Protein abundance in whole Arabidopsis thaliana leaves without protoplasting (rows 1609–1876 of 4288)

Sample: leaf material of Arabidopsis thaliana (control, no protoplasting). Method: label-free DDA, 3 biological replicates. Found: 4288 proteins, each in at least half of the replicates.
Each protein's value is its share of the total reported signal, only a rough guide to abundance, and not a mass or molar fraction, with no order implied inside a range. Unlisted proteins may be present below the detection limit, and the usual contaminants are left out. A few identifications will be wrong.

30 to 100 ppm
gene	accession	description
AARE	Q84LM4	Acylamino-acid-releasing enzyme
ABCB25	Q9LVM1	ABC transporter B family member 25, mitochondrial
ABCG12	Q9C8K2	ABC transporter G family member 12
ABCI6	Q9CAF5	ABC transporter I family member 6, chloroplastic
ACA2	F4IHR4	Alpha carbonic anhydrase 2
ACBP4	Q9MA55	Acyl-CoA-binding domain-containing protein 4
ACC1	Q38970	Acetyl-CoA carboxylase 1
ACLB-2	Q9FGX1	ATP-citrate synthase beta chain protein 2
ACX1	O65202	Peroxisomal acyl-coenzyme A oxidase 1
ACX4	Q96329	Acyl-coenzyme A oxidase 4, peroxisomal
AIG2B	Q9MBH2	Protein AIG2 B
ALDH2B7	Q8S528	Aldehyde dehydrogenase family 2 member B7, mitochondrial
ALKBH10B	Q9ZT92	RNA demethylase ALKBH10B
AO1	O23349	Primary amine oxidase 1
APC1	Q9FLS8	Calcium-dependent mitochondrial ATP-magnesium/phosphate carrier protein 1
APS3	O23324	ATP-sulfurylase 3, chloroplastic
ARA1	O23461	L-arabinokinase
ARGAH1	P46637	Arginase 1, mitochondrial
ARP4	Q84M92	Actin-related protein 4
ASA2	P32069	Anthranilate synthase alpha subunit 2, chloroplastic
At1g04430	Q940J9	Probable methyltransferase PMT8
At1g11360	AT1G11360	Adenine nucleotide alpha hydrolases-like superfamily protein
AT1G15140.1	AT1G15140.1	FAD/NAD(P)-binding oxidoreductase
At1g21065	AT1G21065	unknown protein
At1g21680	AT1G21680	DPP6 N-terminal domain-like protein
AT1G49670.2	AT1G49670.2	ARP protein (REF)
At1g55160	AT1G55160	unknown protein
At1g55890	Q9LG23	Small ribosomal subunit protein mS78 (rPPR3a)
AT1G56050.1	AT1G56050.1	GTP-binding protein-related
At1g56110	AT1G56110	homolog of nucleolar protein NOP56
At1g58270	AT1G58270	TRAF-like family protein
At1g60420	O80763	Probable nucleoredoxin 1
At1g61900	Q8GUI4	Uncharacterized GPI-anchored protein At1g61900
AT1G64370.1	AT1G64370.1	unknown protein
At1g65560	AT1G65560	Zinc-binding dehydrogenase family protein
At1g66180	AT1G66180	Eukaryotic aspartyl protease family protein
AT1G70770.1	AT1G70770.1	Protein of unknown function DUF2359, transmembrane
At1g76010	AT1G76010	Alba DNA/RNA-binding protein
AT2G23670.1	AT2G23670.1	homolog of Synechocystis YCF37
At2g25430	Q8LF20	Putative clathrin assembly protein At2g25430
At2g26230	O04420	Uricase
At2g36580	AT2G36580	Pyruvate kinase family protein
At2g36835	AT2G36835	unknown protein
At2g37540	AT2G37540	NAD(P)-binding Rossmann-fold superfamily protein
At2g39080	AT2G39080	NAD(P)-binding Rossmann-fold superfamily protein
At2g47970	O82264	NPL4-like protein 2
At3g01520	Q8LGG8	Universal stress protein A-like protein
At3g02730	Q9XFH8	Thioredoxin F1, chloroplastic
At3g02770	Q9M8R9	Putative 4-hydroxy-4-methyl-2-oxoglutarate aldolase 1
At3g02880	Q9M8T0	Probable inactive receptor kinase At3g02880
At3g03100	Q9M9M9	Probable NADH dehydrogenase [ubiquinone] 1 alpha subcomplex subunit 12
AT3G07720.1	AT3G07720.1	Galactose oxidase/kelch repeat superfamily protein
At3g13060	AT3G13060	evolutionarily conserved C-terminal region 5
At3g15090	AT3G15090	GroES-like zinc-binding alcohol dehydrogenase family protein
At3g17380	AT3G17380	TRAF-like family protein
AT3G18035.1	AT3G18035.1	winged-helix DNA-binding transcription factor family protein
At3g18860	AT3G18860	transducin family protein / WD-40 repeat family protein
At3g19010	AT3G19010	2-oxoglutarate (2OG) and Fe(II)-dependent oxygenase superfamily protein
At3g22520	AT3G22520	unknown protein
At3g22845	Q9LIL4	Transmembrane emp24 domain-containing protein p24beta3
At3g28220	AT3G28220	TRAF-like family protein
At3g48140	AT3G48140	B12D protein
At3g53560	AT3G53560	Tetratricopeptide repeat (TPR)-like superfamily protein
At3g53950	AT3G53950	glyoxal oxidase-related protein
At3g56460	AT3G56460	GroES-like zinc-binding alcohol dehydrogenase family protein
At3g57890	AT3G57890	Tubulin binding cofactor C domain-containing protein
At3g61260	Q9M2D8	Uncharacterized protein At3g61260
At3g62120	Q9M1R2	Proline--tRNA ligase, cytoplasmic
At3g63540	P82658	Thylakoid lumenal 19 kDa protein, chloroplastic
At4g01130	Q9M153	GDSL esterase/lipase At4g01130
At4g09670	Q9SZ83	Uncharacterized oxidoreductase At4g09670
At4g18440	AT4G18440	L-Aspartase-like family protein
At4g18970	Q93YW8	GDSL esterase/lipase At4g18970
At4g20840	Q9SVG3	Berberine bridge enzyme-like 21
At4g21620	AT4G21620	glycine-rich protein
At4g22690	AT4G22690	cytochrome P450, family 706, subfamily A, polypeptide 1
At4g23620	AT4G23620	Ribosomal protein L25/Gln-tRNA synthetase, anti-codon-binding domain
At4g23730	AT4G23730	Galactose mutarotase-like superfamily protein
At4g28440	O49453	Uncharacterized protein At4g28440
At4g34150	AT4G34150	Calcium-dependent lipid-binding (CaLB domain) family protein
At4g35850	Q8VYR5	Pentatricopeptide repeat-containing protein At4g35850, mitochondrial
AT4G39960.1	AT4G39960.1	Molecular chaperone Hsp40/DnaJ family protein
At5g02050	AT5G02050	Mitochondrial glycoprotein family protein
At5g02560	Q9LZ46	Probable histone H2A.4
At5g04420	AT5G04420	Galactose oxidase/kelch repeat superfamily protein
At5g04830	AT5G04830	Nuclear transport factor 2 (NTF2) family protein
At5g04885	AT5G04885	Glycosyl hydrolase family protein
AT5G17170.1	AT5G17170.1	rubredoxin family protein
At5g19370	Q93WI0	Rhodanese-like/PpiC domain-containing protein 12, chloroplastic
At5g24710	AT5G24710	Transducin/WD40 repeat-like superfamily protein
At5g34940	Q9FZP1	Heparanase-like protein 3
At5g38640	AT5G38640	NagB/RpiA/CoA transferase-like superfamily protein
At5g38660	AT5G38660	acclimation of photosynthesis to environment
At5g44390	Q9FKU9	Berberine bridge enzyme-like 25
At5g48220	AT5G48220	Aldolase-type TIM barrel family protein
At5g57330	AT5G57330	Galactose mutarotase-like superfamily protein
At5g58030	AT5G58030	Transport protein particle (TRAPP) component
At5g58090	Q93Z08	Glucan endo-1,3-beta-glucosidase 6
AT5G60160.1	AT5G60160.1	Zn-dependent exopeptidases superfamily protein
At5g61240	AT5G61240	Leucine-rich repeat (LRR) family protein
At5g61510	AT5G61510	GroES-like zinc-binding alcohol dehydrogenase family protein
At5g61970	AT5G61970	signal recognition particle-related / SRP-related
At5g65910	AT5G65910	BSD domain-containing protein
ATS3A	Q681K2	Embryo-specific protein ATS3A
ATX1	Q94BT9	Copper transport protein ATX1
BCCP1	Q42533	Biotin carboxyl carrier protein of acetyl-CoA carboxylase 1, chloroplastic
BG2	P33157	Glucan endo-1,3-beta-glucosidase, acidic isoform
BGAL3	Q9SCV9	Beta-galactosidase 3
BGLU33	O48779	Beta-glucosidase 33
BRO1	F4HXZ1	Vacuolar-sorting protein BRO1
BSD2	Q9SN73	Protein BUNDLE SHEATH DEFECTIVE 2, chloroplastic
BXL3	Q9LXD6	Beta-D-xylosidase 3
CAD7	Q02971	Cinnamyl alcohol dehydrogenase 7
CALS10	Q9SJM0	Callose synthase 10
CBBY	Q94K71	CBBY-like protein
CCS	Q9LD47	Copper chaperone for superoxide dismutase, chloroplastic/cytosolic
CDA1	O65896	Cytidine deaminase 1
CDC5	P92948	Cell division cycle 5-like protein
CGR2	Q9M2Y6	Probable pectin methylesterase CGR2
CHL	Q9STS7	Chloroplastic lipocalin
CHUP1	Q9LI74	Protein CHUP1, chloroplastic
CINV1	Q9LQF2	Alkaline/neutral invertase CINV1
CKX4	Q9FUJ2	Cytokinin dehydrogenase 4
CLB	Q9LEX1	Calcium-dependent lipid-binding protein
CLPP3	Q9SXJ6	ATP-dependent Clp protease proteolytic subunit 3, chloroplastic
CPFTSY	O80842	Cell division protein FtsY homolog, chloroplastic
CPN60B3	C0Z361	Chaperonin 60 subunit beta 3, chloroplastic
CSN4	Q8L5U0	COP9 signalosome complex subunit 4
CSP3	Q94C69	Cold shock domain-containing protein 3
CYN	O22683	Cyanate hydratase
CYP37	P82869	Peptidyl-prolyl cis-trans isomerase CYP37, chloroplastic
DCD	F4HYF3	Bifunctional D-cysteine desulfhydrase/1-aminocyclopropane-1-carboxylate deaminase, mitochondrial
DEK3	Q9SUA1	DEK domain-containing chromatin-associated protein 3
DIT1	Q9LXV3	Dicarboxylate transporter 1, chloroplastic
DSK2A	Q9SII9	Ubiquitin domain-containing protein DSK2a
ECA2	O23087	Calcium-transporting ATPase 2, endoplasmic reticulum-type
EIF4B2	Q9SAD7	Eukaryotic translation initiation factor 4B2
EMB2761	F4IFC5	Threonine--tRNA ligase, chloroplastic/mitochondrial 2
EMB3003	Q9C8P0	Dihydrolipoyllysine-residue acetyltransferase component 5 of pyruvate dehydrogenase complex, chloroplastic
EPSIN2	Q67YI9	Clathrin interactor EPSIN 2
ERD7	O48832	Protein EARLY-RESPONSIVE TO DEHYDRATION 7, chloroplastic
EXPA16	Q9M2S9	Expansin-A16
EXPA4	O48818	Expansin-A4
FDH	Q570B4	3-ketoacyl-CoA synthase 10
FER4	Q9S756	Ferritin-4, chloroplastic
FKBP15-2	Q38936	Peptidyl-prolyl cis-trans isomerase FKBP15-2
FKFBP	Q9MB58	6-phosphofructo-2-kinase/fructose-2,6-bisphosphatase
FLU	Q940U6	Protein FLUORESCENT IN BLUE LIGHT, chloroplastic
FMOGS-OX5	A8MRX0	Flavin-containing monooxygenase FMO GS-OX5
FOLD4	O65271	Bifunctional protein FolD 4, chloroplastic
FPS1	Q09152	Farnesyl pyrophosphate synthase 1, mitochondrial
GAMMACA1	Q9FWR5	Gamma carbonic anhydrase 1, mitochondrial
GET3A	Q949M9	ATPase GET3A
GLYR2	F4I907	Glyoxylate/succinic semialdehyde reductase 2, chloroplastic
GPX8	Q8LBU2	Probable glutathione peroxidase 8
GRXC2	Q9FNE2	Glutaredoxin-C2
GRXS14	Q84Y95	Monothiol glutaredoxin-S14, chloroplastic
GRXS15	Q8LBK6	Monothiol glutaredoxin-S15, mitochondrial
GRXS16	Q8H7F6	Bifunctional monothiol glutaredoxin-S16, chloroplastic
HEME1	Q93ZB6	Uroporphyrinogen decarboxylase 1, chloroplastic
HINT1	Q8GUN2	Adenylylsulfatase HINT1
HISN1A	Q9S762	ATP phosphoribosyltransferase 1, chloroplastic
HSP70-15	F4HQD4	Heat shock 70 kDa protein 15
HSP70-2	P22954	Heat shock 70 kDa protein 2
IMDH2	P93832	3-isopropylmalate dehydrogenase 2, chloroplastic
IMDH3	Q9SA14	3-isopropylmalate dehydrogenase 3, chloroplastic
IMPA4	O80480	Importin subunit alpha-4
JAL35	O04309	Jacalin-related lectin 35
KCR1	Q8L9C4	Very-long-chain 3-oxoacyl-CoA reductase 1
KDSA1	Q9AV97	2-dehydro-3-deoxyphosphooctonate aldolase 1
KDSB	Q9C920	3-deoxy-manno-octulosonate cytidylyltransferase, mitochondrial
KIN10	Q38997	SNF1-related protein kinase catalytic subunit alpha KIN10
KIN14A	Q9LX99	Kinesin-like protein KIN-14A
KLCR1	O81629	Protein KINESIN LIGHT CHAIN-RELATED 1
LAC6	Q9ZPY2	Laccase-6
LKHA4	Q9FY49	Leucine aminopeptidase
LTD	Q8VY88	Protein LHCP TRANSLOCATION DEFECT
MAN6	Q9LZV3	Mannan endo-1,4-beta-mannosidase 6
MAP65-1	Q9FLP0	65-kDa microtubule-associated protein 1
MDH2	P57106	Malate dehydrogenase 2, cytoplasmic
MMT1	Q9LTB2	Methionine S-methyltransferase
MPC4	O49636	Mitochondrial pyruvate carrier 4
MSR1	Q9LU40	Protein MANNAN SYNTHESIS-RELATED 1
MSR4	P54150	Peptide methionine sulfoxide reductase A4, chloroplastic
MSRB2	Q9C5C8	Peptide methionine sulfoxide reductase B2, chloroplastic
NAGK	Q9SCL7	Acetylglutamate kinase, chloroplastic
NIA2	P11035	Nitrate reductase [NADH] 2
NLP3	Q8RUF8	Omega-amidase, chloroplastic
NTF2B	Q9C7F5	Nuclear transport factor 2B
NUDT7	Q9SU14	Nudix hydrolase 7
OOP	Q94AM1	Organellar oligopeptidase A, chloroplastic/mitochondrial
OPR1	Q8LAH7	12-oxophytodienoate reductase 1
OVA4	Q8RXE9	Tryptophan--tRNA ligase, chloroplastic/mitochondrial
OVA6	Q9FYR6	Proline--tRNA ligase, chloroplastic/mitochondrial
PAP2	Q9LMG7	Probable inactive purple acid phosphatase 2
PAP4	Q9LU85	Probable plastid-lipid-associated protein 4, chloroplastic
PAP9	Q9M2P7	Probable plastid-lipid-associated protein 9, chloroplastic
PAPP5	Q84XU2	Serine/threonine-protein phosphatase 5
PATL3	Q56Z59	Patellin-3
PDF2.3	Q9ZUL7	Defensin-like protein 1
PDLP3	O22784	Plasmodesmata-located protein 3
PER42	Q9SB81	Peroxidase 42
PER47	Q9SZB9	Peroxidase 47
PER63	Q9FL16	Peroxidase 63
PIP1-1	P61837	Aquaporin PIP1-1
PKP3	Q93Z53	Plastidial pyruvate kinase 3, chloroplastic
PMD1	Q9LXR8	Peroxisomal and mitochondrial division factor 1
PME31	Q9LVQ0	Pectinesterase 31
PME51	Q9LXD9	Probable pectinesterase/pectinesterase inhibitor 51
PME68	Q8LPF3	Probable pectinesterase 68
PMI1	Q9C8E6	Protein PLASTID MOVEMENT IMPAIRED 1
PNSL1	O80634	Photosynthetic NDH subunit of lumenal location 1, chloroplastic
PP2AA2	Q38950	Serine/threonine-protein phosphatase 2A 65 kDa regulatory subunit A beta isoform
PPC3-1.2	Q9SIU8	Probable protein phosphatase 2C 20
PPD1	O23403	PsbP domain-containing protein 1, chloroplastic
PPD6	Q9LXX5	PsbP domain-containing protein 6, chloroplastic
PRFB1	Q9LVY0	Peptide chain release factor PrfB1, chloroplastic
RABB1C	P92963	Ras-related protein RABB1c
RABE1C	P28186	Ras-related protein RABE1c
RBP47A	F4I3B3	Polyadenylate-binding protein RBP47A
RD29A	Q06738	Low-temperature-induced 78 kDa protein
RER4	Q94CJ5	Protein RETICULATA-RELATED 4, chloroplastic
RIN1	Q9FMR9	RuvB-like protein 1
RP1	O49562	Pyruvate, phosphate dikinase regulatory protein 1, chloroplastic
RPE	Q9SAU2	Ribulose-5-phosphate-3-epimerase, chloroplastic
RPL13AC	Q9SVR0	Large ribosomal subunit protein uL13x
RPL18	Q9SX68	Large ribosomal subunit protein uL18c
RPN10	P55034	26S proteasome non-ATPase regulatory subunit 4 homolog
RPN7	Q93Y35	26S proteasome non-ATPase regulatory subunit 6 homolog
RPN8A	O24412	26S proteasome non-ATPase regulatory subunit 7 homolog A
rpoC2	P56764	DNA-directed RNA polymerase subunit beta''
RPS14C	P42036	Small ribosomal subunit protein uS11x
RPS15D	Q9FY64	Small ribosomal subunit protein uS19x
RPS19C	Q9FNP8	Small ribosomal subunit protein eS19x
RPS9	Q9XJ27	Small ribosomal subunit protein uS9c
SCPL48	Q56WF8	Serine carboxypeptidase-like 48
SCPL51	Q67Y83	Serine carboxypeptidase-like 51
SGPP	Q9ZVJ5	Haloacid dehalogenase-like hydrolase domain-containing protein Sgpp
SH3P1	Q9C865	SH3 domain-containing protein 1
SKIP	O80653	SNW/SKI-interacting protein
SLY1	Q9SL48	SEC1 family transport protein SLY1
SMT1	Q9LM02	Cycloartenol-C-24-methyltransferase
SOX	Q9S850	Sulfite oxidase
SPP	Q9FIH8	Stromal processing peptidase, chloroplastic
SPS1	Q94BT0	Sucrose-phosphate synthase 1
SSL11	P92976	Protein STRICTOSIDINE SYNTHASE-LIKE 11
SSU2	Q9ZW84	3-isopropylmalate dehydratase small subunit 2
STT3A	Q93ZY3	Dolichyl-diphosphooligosaccharide--protein glycosyltransferase subunit STT3A
TBL2	Q8VYR3	Protein trichome birefringence-like 2
TBL41	F4IWA8	Protein trichome birefringence-like 41
TMN9	Q9C5N2	Transmembrane 9 superfamily member 9
TOC34	Q38906	Translocase of chloroplast 34, chloroplastic
TOM9-2	Q9FNC9	Mitochondrial import receptor subunit TOM9-2
TRN1	Q8H0U4	Transportin-1
TRX2	Q38879	Thioredoxin H2
TWN2	P93736	Valine--tRNA ligase, mitochondrial 1
UAH	Q8VXY9	Ureidoglycolate hydrolase
UBP13	Q84WU2	Ubiquitin C-terminal hydrolase 13
UGP1	P57751	UTP--glucose-1-phosphate uridylyltransferase 1
UGT74C1	Q9SKC1	UDP-glycosyltransferase 74C1
UMK3	O04905	UMP-CMP kinase 3
UP3	Q9SIP1	Stress-response A/B barrel domain-containing protein UP3
VHA-H	Q9LX65	V-type proton ATPase subunit H
VIK	Q9XI87	Serine/threonine-protein kinase VIK
VPS32.1	O82197	Vacuolar protein sorting-associated protein 32 homolog 1
VTC4	Q9M8S8	Inositol-phosphate phosphatase
WHY3	Q66GR6	Single-stranded DNA-binding protein WHY3, chloroplastic
XCP1	O65493	Cysteine protease XCP1